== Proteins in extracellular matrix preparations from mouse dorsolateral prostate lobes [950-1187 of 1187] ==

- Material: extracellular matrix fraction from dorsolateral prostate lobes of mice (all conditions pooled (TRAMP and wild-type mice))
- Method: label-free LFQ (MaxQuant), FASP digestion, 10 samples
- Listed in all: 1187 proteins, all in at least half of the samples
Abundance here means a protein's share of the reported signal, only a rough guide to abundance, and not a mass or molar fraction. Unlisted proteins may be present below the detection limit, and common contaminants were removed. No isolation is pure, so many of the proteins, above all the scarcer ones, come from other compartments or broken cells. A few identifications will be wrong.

950. G3bp2, Ras GTPase-activating protein-binding protein 2  15 ppm, seen in 7 of 10, usual location: cytoplasm and stress granule
951. Hrg, Histidine-rich glycoprotein  15 ppm, seen in 8 of 10, usual location: secreted
952. Sdf2l1, Stromal cell-derived factor 2-like protein 1  15 ppm, seen in 9 of 10, usual location: endoplasmic reticulum
953. Ugp2, UTP--glucose-1-phosphate uridylyltransferase  15 ppm, seen in 6 of 10, usual location: cytoplasm
954. H1-5, Histone H1.5  15 ppm, seen in 7 of 10, usual location: nucleus and chromosome
955. Rpl3l, Large ribosomal subunit protein uL3-like  15 ppm
956. U2surp, U2 snRNP-associated SURP motif-containing protein  15 ppm, seen in 5 of 10, usual location: nucleus
957. Chmp3, Charged multivesicular body protein 3  15 ppm, seen in 5 of 10, usual location: cytoplasm and cytosol
958. Plin3, Perilipin-3  15 ppm, seen in 6 of 10, usual location: lipid droplet and endosome membrane
959. Cct7, T-complex protein 1 subunit eta  15 ppm, usual location: cytoplasm
960. Acadvl, Very long-chain specific acyl-CoA dehydrogenase, mitochondrial  15 ppm, seen in 8 of 10, usual location: mitochondrion
961. Ciao2b, Cytosolic iron-sulfur assembly component 2B  15 ppm, usual location: nucleus and cytoplasm
962. Ighm, Immunoglobulin heavy constant mu  15 ppm, seen in 5 of 10, usual location: secreted and cell membrane
963. Acbd5, Acyl-CoA-binding domain-containing protein 5  14 ppm, seen in 7 of 10, usual location: peroxisome
964. Uba1, Ubiquitin-like modifier-activating enzyme 1  14 ppm, seen in 7 of 10, usual location: cytoplasm and mitochondrion
965. Ccdc47, PAT complex subunit CCDC47  14 ppm, seen in 5 of 10, usual location: endoplasmic reticulum and rough endoplasmic reticulum membrane
966. Capns1, Calpain small subunit 1  14 ppm, seen in 5 of 10, usual location: cytoplasm and cell membrane
967. Nap1l1, Nucleosome assembly protein 1-like 1  14 ppm, usual location: nucleus and cytoplasm
968. Ppp2r1a, Serine/threonine-protein phosphatase 2A 65 kDa regulatory subunit A alpha isoform  14 ppm, seen in 9 of 10, usual location: cytoplasm and nucleus
969. Srp72, Signal recognition particle subunit SRP72  14 ppm, seen in 9 of 10
970. D17H6S56E-5, DNA segment, Chr 17, human D6S56E 5  14 ppm, seen in 7 of 10
971. Atp1b3, Sodium/potassium-transporting ATPase subunit beta-3  14 ppm, seen in 8 of 10, usual location: apical cell membrane and basolateral cell membrane
972. Psma3, Proteasome subunit alpha type-3  14 ppm, seen in 7 of 10, usual location: cytoplasm and nucleus
973. Naca, Nascent polypeptide-associated complex subunit alpha  14 ppm, seen in 7 of 10, usual location: cytoplasm and nucleus
974. Mre11, Double-strand break repair protein MRE11  14 ppm, seen in 7 of 10, usual location: nucleus and chromosome
975. Cbx3, Chromobox protein homolog 3  14 ppm, seen in 6 of 10, usual location: nucleus
976. Pgrmc2, Membrane-associated progesterone receptor component 2  14 ppm, seen in 8 of 10, usual location: membrane and nucleus
977. Nup58, Nucleoporin p58/p45  14 ppm, seen in 5 of 10, usual location: nucleus and nuclear pore complex
978. Ranbp2, E3 SUMO-protein ligase RanBP2  14 ppm, seen in 7 of 10, usual location: nucleus and nuclear pore complex
979. Rbm7, RNA-binding protein 7  14 ppm, seen in 9 of 10, usual location: nucleus and nucleoplasm
980. Thoc1, THO complex subunit 1  14 ppm, seen in 9 of 10, usual location: nucleus and nucleoplasm
981. Gfap, Glial fibrillary acidic protein  14 ppm, seen in 7 of 10, usual location: cytoplasm
982. Rnaset2b, Ribonuclease T2  14 ppm, seen in 5 of 10
983. Ggt1, Glutathione hydrolase 1 proenzyme  13 ppm, seen in 5 of 10, usual location: cell membrane
984. Ank3, Ankyrin-3  13 ppm, seen in 9 of 10, usual location: cytoplasm and cytoskeleton
985. Fkbp11, Peptidyl-prolyl cis-trans isomerase FKBP11  13 ppm, usual location: membrane
986. Spcs2, Signal peptidase complex subunit 2  13 ppm, seen in 8 of 10, usual location: endoplasmic reticulum
987. Ap3b1, AP-3 complex subunit beta-1  13 ppm, seen in 9 of 10, usual location: cytoplasmic vesicle and clathrin-coated vesicle membrane
988. Efhd2, EF-hand domain-containing protein D2  13 ppm, usual location: membrane raft
989. Yme1l1, ATP-dependent zinc metalloprotease YME1L1  13 ppm, seen in 9 of 10, usual location: mitochondrion
990. Saraf, Store-operated calcium entry-associated regulatory factor  13 ppm, seen in 5 of 10, usual location: endoplasmic reticulum
991. Stx8, Syntaxin-8  13 ppm, seen in 7 of 10, usual location: membrane
992. Arf1/Arf3, ADP-ribosylation factor 1  13 ppm, usual location: Golgi and synapse
993. Gosr2, Golgi SNAP receptor complex member 2  13 ppm, seen in 6 of 10, usual location: Golgi and endoplasmic reticulum
994. Tagln2, Transgelin-2  13 ppm, seen in 6 of 10
995. Serpinb6, Serpin B6  13 ppm, seen in 7 of 10, usual location: cytoplasm
996. Ywhab, 14-3-3 protein beta/alpha  13 ppm, seen in 7 of 10, usual location: cytoplasm and melanosome
997. Col7a1, Collagen alpha-1(VII) chain  13 ppm, seen in 5 of 10, usual location: secreted and extracellular space
998. Parp1, Poly [ADP-ribose] polymerase 1  13 ppm, seen in 8 of 10, usual location: chromosome and nucleus
999. Pdgfd, Platelet-derived growth factor D  13 ppm, seen in 5 of 10, usual location: secreted
1000. Fnbp1l, Formin-binding protein 1-like  12 ppm, seen in 6 of 10, usual location: cytoplasm and cytoskeleton
1001. Emc10, ER membrane protein complex subunit 10  12 ppm, seen in 9 of 10, usual location: secreted and endoplasmic reticulum
1002. Ftsj3, pre-rRNA 2'-O-ribose RNA methyltransferase FTSJ3  12 ppm, seen in 8 of 10, usual location: nucleus and nucleolus
1003. Copb1, Coatomer subunit beta  12 ppm, usual location: cytoplasm and Golgi
1004. Eif4a3, Eukaryotic initiation factor 4A-III  12 ppm, seen in 5 of 10, usual location: nucleus and cytoplasm
1005. Cct3, T-complex protein 1 subunit gamma  12 ppm, seen in 9 of 10, usual location: cytoplasm
1006. Myh1, Myosin-1  12 ppm, seen in 7 of 10, usual location: cytoplasm and myofibril
1007. Uqcrh, Cytochrome b-c1 complex subunit 6, mitochondrial  12 ppm, seen in 5 of 10, usual location: mitochondrion
1008. Erc1, ELKS/Rab6-interacting/CAST family member 1  12 ppm, usual location: cytoplasm and cytoskeleton
1009. Palm, Paralemmin-1  12 ppm, seen in 8 of 10, usual location: cell membrane and cell projection
1010. Sdcbp, Syntenin-1  12 ppm, seen in 8 of 10, usual location: cell junction and focal adhesion
1011. Rpl13a, Large ribosomal subunit protein uL13  12 ppm, seen in 5 of 10, usual location: cytoplasm
1012. Polr2i, DNA-directed RNA polymerase II subunit RPB9  12 ppm, seen in 6 of 10, usual location: nucleus and nucleolus
1013. Cgnl1, Cingulin-like protein 1  12 ppm, usual location: cell junction and tight junction
1014. Apof, Apolipoprotein F  12 ppm, seen in 5 of 10, usual location: secreted
1015. Borcs7, BLOC-1-related complex subunit 7  12 ppm, seen in 9 of 10, usual location: lysosome
1016. Ap3d1, AP-3 complex subunit delta-1  12 ppm, seen in 5 of 10, usual location: cytoplasm and Golgi
1017. Ybx1, Y-box-binding protein 1  12 ppm, seen in 8 of 10, usual location: cytoplasm and nucleus
1018. Atp5pb, ATP synthase peripheral stalk subunit b, mitochondrial  11 ppm, seen in 6 of 10, usual location: mitochondrion
1019. Ncstn, Nicastrin  11 ppm, seen in 7 of 10, usual location: membrane and cytoplasmic vesicle membrane
1020. Ssb, Lupus La protein homolog  11 ppm, seen in 5 of 10, usual location: nucleus
1021. Cops4, COP9 signalosome complex subunit 4  11 ppm, seen in 9 of 10, usual location: cytoplasm and nucleus
1022. Hdgfl3, Hepatoma-derived growth factor-related protein 3  11 ppm, seen in 6 of 10, usual location: nucleus
1023. Pde4dip, Myomegalin  11 ppm, seen in 7 of 10, usual location: cytoplasm and cytoskeleton
1024. Slc25a3, Solute carrier family 25 member 3  11 ppm, seen in 5 of 10, usual location: mitochondrion
1025. Tnnt3, Troponin T, fast skeletal muscle  11 ppm, seen in 6 of 10
1026. Marcks, Myristoylated alanine-rich C-kinase substrate  11 ppm, seen in 7 of 10, usual location: cell membrane and cytoplasm
1027. Krt20, Keratin, type I cytoskeletal 20  11 ppm, seen in 8 of 10
1028. Kng1, Kininogen-1  11 ppm, seen in 6 of 10, usual location: secreted and extracellular space
1029. Rai14, Ankycorbin  11 ppm, seen in 8 of 10, usual location: cytoplasm and cytoskeleton
1030. Ap2b1/Ap1b1, AP-2 complex subunit beta  11 ppm, seen in 9 of 10, usual location: cell membrane and membrane
1031. Dnajb12, DnaJ homolog subfamily B member 12  11 ppm, seen in 5 of 10, usual location: endoplasmic reticulum and nucleus
1032. Atp2b4, Plasma membrane calcium-transporting ATPase 4  11 ppm, seen in 8 of 10, usual location: membrane and cell projection
1033. Pacsin2, Protein kinase C and casein kinase substrate in neurons protein 2  10 ppm, usual location: cytoplasm and cytoskeleton
1034. Snrnp200, U5 small nuclear ribonucleoprotein 200 kDa helicase  10 ppm, seen in 6 of 10, usual location: nucleus
1035. Safb2, Scaffold attachment factor B2  10 ppm, seen in 7 of 10, usual location: cytoplasm and nucleus
1036. Cetn3, Centrin-3  10 ppm, seen in 9 of 10, usual location: cytoplasm and cytoskeleton
1037. Taf9, Transcription initiation factor TFIID subunit 9  10 ppm, seen in 6 of 10, usual location: nucleus
1038. Myo6, Unconventional myosin-VI  10 ppm, seen in 6 of 10, usual location: Golgi and nucleus
1039. Tcerg1, Transcription elongation regulator 1  10 ppm, seen in 5 of 10, usual location: nucleus
1040. Snd1, Staphylococcal nuclease domain-containing protein 1  10 ppm, seen in 7 of 10, usual location: cytoplasm and nucleus
1041. Rab1a, Ras-related protein Rab-1A  9.9 ppm, seen in 9 of 10, usual location: Golgi and endoplasmic reticulum
1042. Cnp, 2',3'-cyclic-nucleotide 3'-phosphodiesterase  9.9 ppm, seen in 8 of 10, usual location: membrane and melanosome
1043. Znf638, Zinc finger protein 638  9.8 ppm, seen in 5 of 10, usual location: nucleus
1044. Naxd, ATP-dependent (S)-NAD(P)H-hydrate dehydratase  9.8 ppm, seen in 7 of 10, usual location: mitochondrion
1045. Gpld1, Phosphatidylinositol-glycan-specific phospholipase D  9.8 ppm, seen in 6 of 10, usual location: secreted
1046. Vamp3, Vesicle-associated membrane protein 3  9.7 ppm, seen in 5 of 10, usual location: early endosome membrane and recycling endosome membrane
1047. Cndp2, Cytosolic non-specific dipeptidase  9.6 ppm, seen in 5 of 10, usual location: cytoplasm
1048. Stx4, Syntaxin-4  9.6 ppm, seen in 5 of 10, usual location: cell membrane and cell projection
1049. Lamtor1, Ragulator complex protein LAMTOR1  9.5 ppm, seen in 8 of 10, usual location: lysosome and late endosome membrane
1050. Nsfl1c, NSFL1 cofactor p47  9.5 ppm, usual location: nucleus and Golgi
1051. Psmd13, 26S proteasome non-ATPase regulatory subunit 13  9.4 ppm, seen in 9 of 10
1052. Rock2, Rho-associated protein kinase 2  9.4 ppm, seen in 8 of 10, usual location: cytoplasm and cell membrane
1053. Ywhag, 14-3-3 protein gamma  9.3 ppm, seen in 5 of 10, usual location: cytoplasm and cytosol
1054. Exosc8, Exosome complex component RRP43  9.3 ppm, seen in 8 of 10, usual location: cytoplasm and nucleus
1055. Ablim1, Actin-binding LIM protein 1  9.1 ppm, seen in 8 of 10
1056. Paics, Bifunctional phosphoribosylaminoimidazole carboxylase/phosphoribosylaminoimidazole succinocarboxamide synthetase  9.1 ppm, seen in 5 of 10
1057. Myo1d, Unconventional myosin-Id  8.9 ppm, usual location: cytoplasm and perikaryon
1058. Psmd4, 26S proteasome non-ATPase regulatory subunit 4  8.9 ppm, seen in 8 of 10
1059. Pacsin3, Protein kinase C and casein kinase II substrate protein 3  8.9 ppm, seen in 5 of 10, usual location: cytoplasm and cell membrane
1060. Tmbim6, Bax inhibitor 1  8.8 ppm, seen in 6 of 10, usual location: endoplasmic reticulum
1061. Rps13, Small ribosomal subunit protein uS15  8.8 ppm, seen in 5 of 10, usual location: cytoplasm and nucleus
1062. Esyt2, Extended synaptotagmin-2  8.7 ppm, seen in 5 of 10, usual location: cell membrane and endoplasmic reticulum
1063. Folr1, Folate receptor alpha  8.5 ppm, seen in 6 of 10, usual location: cell membrane and apical cell membrane
1064. Gstm2/Gstm7/Gstm1, Glutathione S-transferase Mu 2  8.5 ppm, seen in 7 of 10, usual location: cytoplasm
1065. Acaa2, 3-ketoacyl-CoA thiolase, mitochondrial  8.5 ppm, seen in 7 of 10, usual location: mitochondrion
1066. Atp5mg, ATP synthase F(0) complex subunit g, mitochondrial  8.5 ppm, seen in 7 of 10, usual location: mitochondrion
1067. Dpy30, Protein dpy-30 homolog  8.4 ppm, seen in 6 of 10, usual location: nucleus and Golgi
1068. Eps15, Epidermal growth factor receptor substrate 15  8.4 ppm, seen in 9 of 10, usual location: cytoplasm and cell membrane
1069. Col6a4, Collagen alpha-4(VI) chain  8.4 ppm, seen in 5 of 10, usual location: secreted and extracellular space
1070. Dbnl, Drebrin-like protein  8.3 ppm, seen in 6 of 10, usual location: cytoplasm and cytoskeleton
1071. Gnai2/Gnai1, Guanine nucleotide-binding protein G(i) subunit alpha-2  8.3 ppm, seen in 5 of 10, usual location: cytoplasm and cytoskeleton
1072. Ddb1, DNA damage-binding protein 1  8.2 ppm, seen in 7 of 10, usual location: cytoplasm and nucleus
1073. Ndufs2, NADH dehydrogenase [ubiquinone] iron-sulfur protein 2, mitochondrial  8.2 ppm, seen in 5 of 10, usual location: mitochondrion
1074. Polr2l, DNA-directed RNA polymerases I, II, and III subunit RPABC5  8.2 ppm, seen in 6 of 10, usual location: nucleus and nucleolus
1075. Phldb1, Pleckstrin homology-like domain family B member 1  8.2 ppm
1076. Nufip2, FMR1-interacting protein NUFIP2  8.1 ppm, seen in 5 of 10, usual location: nucleus and cytoplasm
1077. Eef1g, Elongation factor 1-gamma  8 ppm, seen in 8 of 10
1078. Taf4, TATA-box binding protein associated factor 4  7.9 ppm, seen in 9 of 10
1079. Anxa7, Annexin A7  7.8 ppm, seen in 6 of 10
1080. Ttn, Titin  7.8 ppm, seen in 5 of 10, usual location: cytoplasm and nucleus
1081. CDC42, Cell division control protein 42 homolog  7.8 ppm, seen in 9 of 10, usual location: cell membrane and cytoplasm
1082. Arcn1, Coatomer subunit delta  7.8 ppm, seen in 5 of 10, usual location: cytoplasm and Golgi
1083. Eif2s2, Eukaryotic translation initiation factor 2 subunit 2  7.7 ppm, seen in 8 of 10, usual location: cytoplasm and cytosol
1084. Nudt21, Cleavage and polyadenylation specificity factor subunit 5  7.7 ppm, seen in 9 of 10, usual location: nucleus and cytoplasm
1085. Sec16a, Protein transport protein Sec16A  7.6 ppm, seen in 7 of 10, usual location: endoplasmic reticulum and Golgi
1086. Dnm1l, Dynamin-1-like protein  7.6 ppm, seen in 8 of 10, usual location: cytoplasm and cytosol
1087. Mrpl49, Large ribosomal subunit protein mL49  7.5 ppm, seen in 7 of 10, usual location: mitochondrion
1088. Dnajb5, DnaJ homolog subfamily B member 5  7.4 ppm, seen in 7 of 10
1089. Pdlim1, PDZ and LIM domain protein 1  7.4 ppm, seen in 5 of 10, usual location: cytoplasm and cytoskeleton
1090. Rab11b/Rab11a, Ras-related protein Rab-11B  7.3 ppm, seen in 6 of 10, usual location: recycling endosome membrane and cytoplasmic vesicle
1091. Atp6v0a1, V-type proton ATPase 116 kDa subunit a 1  7.3 ppm, seen in 9 of 10, usual location: cytoplasmic vesicle and clathrin-coated vesicle membrane
1092. Trim29, Tripartite motif-containing protein 29  7.2 ppm, seen in 5 of 10, usual location: cytoplasm and lysosome
1093. Haus1, HAUS augmin-like complex subunit 1  7.2 ppm, seen in 5 of 10, usual location: cytoplasm and cytoskeleton
1094. Tmem30a, Cell cycle control protein 50A  7.2 ppm, seen in 5 of 10, usual location: membrane and cell membrane
1095. Sart1, U4/U6.U5 tri-snRNP-associated protein 1  7.2 ppm, seen in 5 of 10, usual location: nucleus
1096. Cend1, Cell cycle exit and neuronal differentiation protein 1  7.2 ppm, seen in 7 of 10, usual location: membrane
1097. Mbnl2, Muscleblind-like protein 2  7.1 ppm, seen in 5 of 10, usual location: nucleus and cytoplasm
1098. Dnajc1, DnaJ homolog subfamily C member 1  6.9 ppm, seen in 5 of 10, usual location: endoplasmic reticulum and nucleus
1099. Tppp3, Tubulin polymerization-promoting protein family member 3  6.9 ppm, seen in 5 of 10, usual location: cytoplasm and cytoskeleton
1100. Washc2, WASH complex subunit 2  6.9 ppm, seen in 8 of 10, usual location: early endosome membrane and cell membrane
1101. Tsc22d4, TSC22 domain family protein 4  6.8 ppm, seen in 5 of 10, usual location: nucleus and cytoplasm
1102. Baz1b, Tyrosine-protein kinase BAZ1B  6.8 ppm, seen in 5 of 10, usual location: nucleus
1103. Akap9, A-kinase anchor protein 9  6.8 ppm, seen in 5 of 10, usual location: Golgi and cytoplasm
1104. Fmod, Fibromodulin  6.7 ppm, seen in 5 of 10, usual location: secreted and extracellular space
1105. Clic1, Chloride intracellular channel protein 1  6.7 ppm, seen in 5 of 10, usual location: nucleus and cytoplasm
1106. Pcm1, Pericentriolar material 1 protein  6.7 ppm, seen in 5 of 10, usual location: cytoplasm and cytoskeleton
1107. Cenpv, Centromere protein V  6.6 ppm, seen in 5 of 10, usual location: chromosome and centromere
1108. Q6PIU9, Uncharacterized protein FLJ45252 homolog  6.6 ppm, seen in 5 of 10
1109. Sugp1, SURP and G-patch domain-containing protein 1  6.6 ppm, seen in 5 of 10, usual location: nucleus
1110. Prkab1, 5'-AMP-activated protein kinase subunit beta-1  6.6 ppm
1111. Ywhah, 14-3-3 protein eta  6.4 ppm, seen in 5 of 10, usual location: cytoplasm
1112. Ssr3, Translocon-associated protein subunit gamma  6.1 ppm, seen in 6 of 10, usual location: endoplasmic reticulum
1113. Ascc1, Activating signal cointegrator 1 complex subunit 1  6 ppm, seen in 7 of 10, usual location: nucleus
1114. Mrpl27, Large ribosomal subunit protein bL27m  6 ppm, seen in 5 of 10, usual location: mitochondrion
1115. Uqcrq, Cytochrome b-c1 complex subunit 8  5.9 ppm, seen in 5 of 10, usual location: mitochondrion
1116. Cdc40, Pre-mRNA-processing factor 17  5.9 ppm, seen in 5 of 10, usual location: nucleus
1117. Synj2bp/Cox16, Synaptojanin-2-binding protein  5.9 ppm, seen in 5 of 10, usual location: mitochondrion and cytoplasm
1118. Ero1b, ERO1-like protein beta  5.8 ppm, seen in 5 of 10, usual location: endoplasmic reticulum
1119. Kif21a, Kinesin-like protein KIF21A  5.8 ppm, seen in 7 of 10, usual location: cytoplasm and cytoskeleton
1120. Emc2, ER membrane protein complex subunit 2  5.8 ppm, seen in 5 of 10, usual location: endoplasmic reticulum
1121. Dync1li2, Cytoplasmic dynein 1 light intermediate chain 2  5.6 ppm, seen in 5 of 10, usual location: cytoplasm and cytoskeleton
1122. Aifm1, Apoptosis-inducing factor 1, mitochondrial  5.6 ppm, seen in 8 of 10, usual location: mitochondrion and cytoplasm
1123. Bcl2l14, Apoptosis facilitator Bcl-2-like protein 14  5.6 ppm, seen in 5 of 10, usual location: cytoplasm
1124. SRRT, Serrate RNA effector molecule homolog  5.5 ppm, seen in 5 of 10, usual location: nucleus and nucleoplasm
1125. Slc1a5, Neutral amino acid transporter B(0)  5.5 ppm, seen in 8 of 10, usual location: cell membrane and melanosome
1126. Stam, Signal transducing adapter molecule 1  5.5 ppm, seen in 5 of 10, usual location: cytoplasm and early endosome membrane
1127. Ppp2r2a, Serine/threonine-protein phosphatase 2A 55 kDa regulatory subunit B alpha isoform  5.4 ppm, seen in 6 of 10
1128. Tmtc3, Protein O-mannosyl-transferase TMTC3  5.4 ppm, seen in 5 of 10, usual location: membrane and endoplasmic reticulum
1129. Srpra, Signal recognition particle receptor subunit alpha  5.3 ppm, seen in 5 of 10, usual location: endoplasmic reticulum
1130. Bloc1s1, Biogenesis of lysosome-related organelles complex 1 subunit 1  5.3 ppm, seen in 9 of 10, usual location: mitochondrion and cytoplasm
1131. Fam98a, Protein FAM98A  5.3 ppm, seen in 6 of 10
1132. Ubr5, E3 ubiquitin-protein ligase UBR5  5.1 ppm, seen in 5 of 10, usual location: nucleus and cytoplasm
1133. Golm1, Golgi membrane protein 1  5.1 ppm, seen in 5 of 10, usual location: Golgi
1134. Mrps31, Small ribosomal subunit protein mS31  5.1 ppm, seen in 5 of 10, usual location: mitochondrion
1135. Ecm1, Extracellular matrix protein 1  5 ppm, seen in 5 of 10, usual location: secreted and extracellular space
1136. H2-Q10, H-2 class I histocompatibility antigen, Q10 alpha chain  5 ppm, seen in 5 of 10, usual location: membrane
1137. MYO5A, Unconventional myosin-Va  4.9 ppm, seen in 5 of 10
1138. Sfxn3, Sideroflexin-3  4.9 ppm, seen in 5 of 10, usual location: mitochondrion
1139. Strn, Striatin  4.8 ppm, seen in 7 of 10, usual location: cytoplasm and membrane
1140. Got2, Aspartate aminotransferase, mitochondrial  4.8 ppm, seen in 5 of 10, usual location: mitochondrion and cell membrane
1141. Khsrp, Far upstream element-binding protein 2  4.7 ppm, seen in 5 of 10, usual location: nucleus and cytoplasm
1142. Samhd1, Deoxynucleoside triphosphate triphosphohydrolase SAMHD1  4.6 ppm, seen in 5 of 10, usual location: nucleus and chromosome
1143. Taf7, Transcription initiation factor TFIID subunit 7  4.5 ppm, seen in 5 of 10, usual location: nucleus
1144. Exog, Nuclease EXOG, mitochondrial  4.4 ppm, seen in 6 of 10, usual location: mitochondrion
1145. Hmox2, Heme oxygenase 2  4.3 ppm, seen in 5 of 10, usual location: microsome membrane and endoplasmic reticulum
1146. Mapre2, Microtubule-associated protein RP/EB family member 2  4.3 ppm, seen in 5 of 10, usual location: cytoplasm and cytoskeleton
1147. Lcp1, Plastin-2  4.2 ppm, seen in 5 of 10, usual location: cytoplasm and cytoskeleton
1148. Fbln5, Fibulin-5  4.2 ppm, seen in 7 of 10, usual location: secreted and extracellular space
1149. Plau, Urokinase-type plasminogen activator  4.2 ppm, seen in 5 of 10, usual location: secreted
1150. Anxa13, Annexin A13  4.1 ppm, seen in 5 of 10, usual location: apical cell membrane and cell membrane
1151. Nans, N-acetylneuraminate-9-phosphate synthase  4.1 ppm, seen in 5 of 10, usual location: cytoplasm
1152. Rhog, Rho-related GTP-binding protein RhoG  4 ppm, seen in 6 of 10, usual location: cell membrane
1153. Qars1, Glutamine--tRNA ligase  3.9 ppm, seen in 8 of 10, usual location: cytoplasm and cytosol
1154. Man1b1, Endoplasmic reticulum mannosyl-oligosaccharide 1,2-alpha-mannosidase  3.9 ppm, seen in 5 of 10, usual location: endoplasmic reticulum
1155. Synpo, Synaptopodin  3.8 ppm, seen in 9 of 10, usual location: cytoplasm and cytoskeleton
1156. Cdh5, Cadherin-5  3.8 ppm, seen in 5 of 10, usual location: cell junction and adherens junction
1157. Aco2, Aconitate hydratase, mitochondrial  3.7 ppm, seen in 6 of 10, usual location: mitochondrion
1158. Man2b1, Lysosomal alpha-mannosidase  3.7 ppm, seen in 5 of 10, usual location: lysosome
1159. Dmap1, DNA methyltransferase 1-associated protein 1  3.7 ppm, seen in 6 of 10, usual location: nucleus and cytoplasm
1160. Lifr, Leukemia inhibitory factor receptor  3.7 ppm, seen in 6 of 10, usual location: cell membrane and secreted
1161. Actl6a/Actl6b, Actin-like protein 6A  3.5 ppm, seen in 5 of 10, usual location: nucleus
1162. Gigyf2, GRB10-interacting GYF protein 2  3.4 ppm, seen in 5 of 10
1163. Clec2d, C-type lectin domain family 2 member D  3.4 ppm, seen in 5 of 10, usual location: cell membrane
1164. Gpx3, Glutathione peroxidase 3  3.3 ppm, seen in 5 of 10, usual location: secreted
1165. Rmdn3, Regulator of microtubule dynamics protein 3  3.3 ppm, seen in 6 of 10, usual location: mitochondrion and cytoplasm
1166. Dnajb1, DnaJ homolog subfamily B member 1  3.2 ppm, seen in 6 of 10, usual location: cytoplasm and nucleus
1167. Dnm2/Dnm1, Dynamin-2  3.2 ppm, seen in 6 of 10, usual location: cytoplasm and cytoskeleton
1168. Ctcf, Transcriptional repressor CTCF  3.1 ppm, seen in 5 of 10, usual location: nucleus and nucleoplasm
1169. Stx7, Syntaxin-7  3 ppm, seen in 5 of 10, usual location: early endosome membrane
1170. Ppp2ca/Ppp2cb, Serine/threonine-protein phosphatase 2A catalytic subunit alpha isoform  3 ppm, seen in 7 of 10, usual location: cytoplasm and nucleus
1171. Gar1, H/ACA ribonucleoprotein complex subunit 1  3 ppm, seen in 5 of 10, usual location: nucleus and nucleolus
1172. Adam9, Disintegrin and metalloproteinase domain-containing protein 9  2.9 ppm, seen in 5 of 10, usual location: cell membrane
1173. Med10, Mediator of RNA polymerase II transcription subunit 10  2.8 ppm, seen in 5 of 10, usual location: nucleus
1174. Itih4, Inter alpha-trypsin inhibitor, heavy chain 4  2.7 ppm, seen in 5 of 10, usual location: secreted
1175. Methig1, Methyltransferase hypoxia inducible domain containing 1  2.7 ppm, seen in 5 of 10
1176. Cirbp, Cold-inducible RNA-binding protein  2.5 ppm, seen in 5 of 10, usual location: nucleus and nucleoplasm
1177. Fyttd1, UAP56-interacting factor  2.4 ppm, seen in 6 of 10, usual location: nucleus and nucleoplasm
1178. Brcc3, Lys-63-specific deubiquitinase BRCC36  2.4 ppm, seen in 9 of 10, usual location: nucleus and cytoplasm
1179. Hax1, HCLS1-associated protein X-1  2.2 ppm, seen in 7 of 10, usual location: mitochondrion and endoplasmic reticulum
1180. Prorsd1, Prolyl-tRNA synthetase associated domain-containing protein 1  2.2 ppm, seen in 6 of 10
1181. Txndc17, Thioredoxin domain-containing protein 17  2.2 ppm, seen in 5 of 10, usual location: cytoplasm
1182. Rpl37, Large ribosomal subunit protein eL37  1.8 ppm, seen in 8 of 10, usual location: cytoplasm
1183. Stip1, Stress-induced-phosphoprotein 1  1.6 ppm, seen in 5 of 10, usual location: cytoplasm and nucleus
1184. ZC3H15, Zinc finger CCCH domain-containing protein 15  1.5 ppm, seen in 5 of 10, usual location: cytoplasm and nucleus
1185. Unc45a, Protein unc-45 homolog A  1.3 ppm, seen in 8 of 10, usual location: cytoplasm and perinuclear region
1186. Myl11, Myosin regulatory light chain 11  1.1 ppm, seen in 6 of 10
1187. Neb, Nebulin  0.6 ppm, seen in 5 of 10